## Prkcg (Protein kinase C gamma type) in Mus musculus [P63318]

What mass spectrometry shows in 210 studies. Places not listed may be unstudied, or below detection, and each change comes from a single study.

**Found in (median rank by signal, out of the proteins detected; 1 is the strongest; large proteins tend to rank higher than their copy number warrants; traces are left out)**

- Purkinje cells — no. 45 of 2600 (1 study)
- hippocampus — no. 150 of 4100 (48 studies, middle half 110 to 200)
- prefrontal cortex — no. 210 of 5600 (4 studies, 110 to 350)
- thalamus — no. 230 of 5200 (2 studies, 200 to 260)
- dentate gyrus — no. 280 of 3800 (2 studies, 150 to 400)
- corpus callosum — no. 320 of 5100 (2 studies, 210 to 440)
- cerebellum — no. 270 of 3400 (13 studies, middle half 190 to 310)
- hippocampal graft (Homo sapiens with Mus musculus) — no. 410 of 7600 (1 study)
- frontal cortex — no. 310 of 4200 (3 studies, 300 to 400)
- brain — no. 320 of 4700 (46 studies, middle half 220 to 450)
- cerebral cortex — no. 320 of 4500 (15 studies, middle half 210 to 380)
- hippocampal neurons — no. 420 of 7300 (2 studies, 350 to 490)
- medial prefrontal cortex — no. 240 of 2400 (1 study)
- striatum — no. 360 of 4700 (11 studies, middle half 320 to 450)
- cultured hippocampal neurons — no. 360 of 4400 (1 study)
- caudate putamen — no. 220 of 1500 (1 study)
- hippocampal CA pyramidal cell layer — no. 400 of 3800 (1 study)
- nucleus accumbens — no. 290 of 1700 (4 studies, 220 to 500)
- cortex — no. 420 of 3400 (4 studies, 82 to 3700)
- olfactory bulb — no. 470 of 3600 (3 studies, 350 to 760)
- hippocampal slice culture — no. 350 of 1800 (1 study)
- motor cortex — no. 440 of 2100 (1 study)
- forebrain excitatory neurons — no. 690 of 4700 (1 study)
- ventral mesencephalon — no. 400 of 1500 (1 study)
- forebrain — no. 730 of 4700 (2 studies, 260 to 1200)
- cerebral microvessels — no. 510 of 2300 (1 study)
- medial forebrain bundle — no. 420 of 1500 (1 study)
- mixed forebrain culture — no. 710 of 3300 (1 study)
- cortico-hippocampal neurons — no. 840 of 3800 (1 study)
- circle of Willis — no. 880 of 4000 (1 study)
- cortical neurons — no. 1200 of 4700 (5 studies, 390 to 3800)
- hypothalamus — no. 1100 of 3900 (9 studies, middle half 730 to 1200)
- dentate gyrus granule cell layer — no. 1100 of 3700 (1 study)
- ventral tegmental area — no. 1000 of 3200 (1 study)
- midbrain — no. 1400 of 5100 (1 study)
- primary neurons — no. 2300 of 9200 (1 study)
- brainstem — no. 1800 of 5000 (2 studies, 1700 to 1800)
- microglia — no. 2200 of 6300 (3 studies, 2200 to 6400)

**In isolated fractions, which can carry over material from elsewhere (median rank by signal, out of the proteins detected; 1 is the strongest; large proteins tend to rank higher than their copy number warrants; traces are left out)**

- hippocampus, synaptic membranes — no. 67 of 2900 (1 study)
- brain, extracellular vesicles — no. 76 of 1700 (4 studies, 57 to 170)
- brain, synaptoneurosomes — no. 120 of 4300 (1 study)
- hippocampus, cytosol — no. 170 of 7800 (1 study)
- cerebellum, synaptic membranes — no. 100 of 3000 (1 study)
- hippocampus, FACS-sorted mossy fiber synaptosomes — no. 97 of 2400 (1 study)
- hippocampus, P2 membrane fraction — no. 110 of 2900 (1 study)
- cerebral cortex, cytosol — no. 200 of 8200 (1 study)
- hippocampus, autophagic vesicles — no. 110 of 1800 (1 study)
- brain, myelin — no. 99 of 1100 (2 studies, 12 to 190)
- cerebral cortex, synaptoneurosomes — no. 220 of 5500 (2 studies, 120 to 320)
- prefrontal cortex, synaptic membranes — no. 170 of 3100 (1 study)
- brain, synaptic vesicles — no. 180 of 3100 (1 study)
- brain, membranes — no. 220 of 3900 (3 studies, 150 to 430)
- hippocampus, synaptosomes — no. 230 of 3900 (6 studies, 97 to 320)
- cerebral cortex, synaptosomes — no. 300 of 6400 (2 studies, 230 to 380)
- cerebral cortex, synaptic fraction — no. 180 of 1700 (1 study)
- brain and spinal cord, myelin — no. 280 of 4400 (1 study)
- forebrain, integral membranes — no. 190 of 1900 (1 study)
- hippocampus, soluble fraction — no. 170 of 1500 (1 study)
- striatum, synaptosomes — no. 400 of 7800 (1 study)
- striatum, synaptic membranes — no. 240 of 2700 (2 studies, 120 to 350)
- synaptosomes — no. 220 of 2300 (2 studies, 220 to 230)
- striatum, extracellular vesicles — no. 140 of 790 (1 study)
- brain, amyloid plaques — no. 130 of 610 (1 study)
- striatum synaptosomes, synaptosomes — no. 290 of 2500 (1 study)
- cerebral cortex, synaptic membranes — no. 220 of 1100 (1 study)
- brain, synaptosomes — no. 280 of 1800 (1 study)
- cortical neuron neurites, neurites — no. 490 of 4500 (1 study)
- brain, mitochondria — no. 390 of 2700 (2 studies, 240 to 550)
- cortical neuron soma, soma — no. 630 of 5800 (1 study)
- frontal cortex, synaptosomes — no. 610 of 3000 (1 study)
- inferior colliculus, synaptosome-enriched P2 fraction — no. 950 of 4700 (1 study)
- brain microvessels, microvascular fragments — no. 2000 of 9100 (1 study)

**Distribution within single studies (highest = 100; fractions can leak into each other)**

- cerebellum 100, telencephalon 96, kidney 48, skeletal muscle 42, down to lung 36
- brain 100, kidney 15, liver 10
- brain 100, liver 13, kidney 11
- brain 100
- dorsal spinal cord 100
- hippocampus 100, septum 78, cerebellum 77, frontal cortex 57, down to tectum 28

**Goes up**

- brain of C57BL/6J mice | 4 weeks vs 1 week of age | 5.8× (n=9)

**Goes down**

- mouse embryonic stem cells (E14TG2a) differentiated towards epiblast-like cells | 48 h of epiblast-like cell induction vs untreated | 2× (n=4)

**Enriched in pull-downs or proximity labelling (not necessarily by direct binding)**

- streptavidin pull-downs of biotinylated proteins from isolated cortical blood vessels of adult mice with astrocyte-specific AAV expression | astrocyte TurboID endfoot pull-down vs tdTomato control pull-down, both PBS-injected | 2.2× (n=3)
- streptavidin pull-downs of biotinylated proteins from isolated cortical blood vessels of adult mice with astrocyte-specific AAV expression | astrocyte TurboID endfoot pull-down vs tdTomato control pull-down, both LPS-injected | 3.2× (n=3)
- brain tissue of wild-type and R6/2 Huntington's disease model mice, co-immunoprecipitation | anti-RBM5 rabbit antibody pull-down vs no-antibody control, wild type | quantified only in WT RBM5 rabbit Ab (n=4)
- anti-14-3-3θ pull-downs from cortex of 3-month-old mice vs rabbit IgG control pull-downs from cortex of 3-month-old mice | anti-14-3-3θ pull-down vs rabbit IgG pull-down in Cre control mice | quantified only in Cre control (n=12)
- anti-FLAG pull-downs from hippocampus of P150 mice | PSD95-FLAG pull-down vs no-FLAG control | quantified only in P150 hippocampus WT (n=3)

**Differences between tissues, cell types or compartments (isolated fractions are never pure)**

- Mus musculus | brain capillary fraction vs whole brain lysate | 3.5× lower (n=4)
- Mus musculus | isolated brain endothelial cells vs full brain tissue | 77× lower (n=4)
- Mus musculus | dentate gyrus granule cells vs CA pyramidal cells | 2.8× lower (n=2)
- Mus musculus | hippocampus vs cerebral cortex | 1.9× higher (n=16)
- Mus musculus | kidney vs brain | 6.9× lower (n=2)
- Mus musculus | kidney vs brain | 9.3× lower (n=2)
- Mus musculus | liver vs brain | 9.8× lower (n=2)
- Mus musculus | liver vs brain | 8.1× lower (n=2)

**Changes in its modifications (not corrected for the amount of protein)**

- S297 phosphorylation (P63318): hippocampus of adult male C57BL/6N mice | pilocarpine-induced status epilepticus vs mock treatment, both 24 h after, diazepam given to both | 2.7× higher (n=4)
- S330 phosphorylation (P63318): cultured hippocampal neurons from mouse embryos (DIV21) | high KCl (56 mM, 5 min) vs low KCl (5.6 mM, 5 min) | 2.2× higher (n=4)
- S342 phosphorylation (P63318): cortex of 4-6 week-old mice | TrkC D240A;D242A knock-in vs wild type | 1.4× higher (n=4)
- S342 phosphorylation (P63318): hippocampus of 4-week-old mice | TrkC D240A;D242A knock-in vs wild type | 1.4× higher (n=4)
- S373 phosphorylation (P63318): hippocampus of adult male C57BL/6N mice | pilocarpine-induced status epilepticus vs mock treatment, both 4 h after, diazepam given to both | 1.4× higher (n=4)
- S373 phosphorylation (P63318): hippocampus of adult male C57BL/6N mice | pilocarpine-induced status epilepticus vs mock treatment, both 24 h after, diazepam given to both | 1.6× higher (n=4)
- S510 phosphorylation (P63318): cortex of 4-6 week-old mice | TrkC D240A;D242A knock-in vs wild type | 1.7× lower (n=4)
- S690 phosphorylation (P63318): hippocampus of adult male C57BL/6N mice | pilocarpine-induced status epilepticus vs mock treatment, both 4 h after, diazepam given to both | 1.3× higher (n=4)
- T514 phosphorylation (P63318): brain (anterior left hemisphere) of mice | P301S (PS19) tauopathy model vs wild type | 1.8× lower (n=4)
- T514 phosphorylation (P63318): hippocampus of adult male C57BL/6N mice | pilocarpine-induced status epilepticus vs mock treatment, both 4 h after, diazepam given to both | 1.6× lower (n=4)
- Y286 phosphorylation (P63318): cultured hippocampal neurons from mouse embryos (DIV21) | high KCl (56 mM, 5 min) vs low KCl (5.6 mM, 5 min) | 2.8× higher (n=4)